## Bordetella pertussis murC (UDP-N-acetylmuramate--L-alanine ligase) [Q7VUQ4]

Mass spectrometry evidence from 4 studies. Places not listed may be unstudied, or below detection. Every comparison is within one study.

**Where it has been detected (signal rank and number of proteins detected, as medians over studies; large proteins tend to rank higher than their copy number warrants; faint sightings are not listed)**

- cultured cells; #440 of 1500 (4 studies, 410 to 920)

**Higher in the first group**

- Bordetella pertussis Tohama I cultured in Steiner-Scholte medium | hfq deletion vs wild type, both in iron-depleted medium | 2.9× (n=4)

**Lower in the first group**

- Bordetella pertussis Tohama I cultured in Steiner-Scholte medium | iron-depleted vs iron-replete medium, wild type | 4.1× (n=4)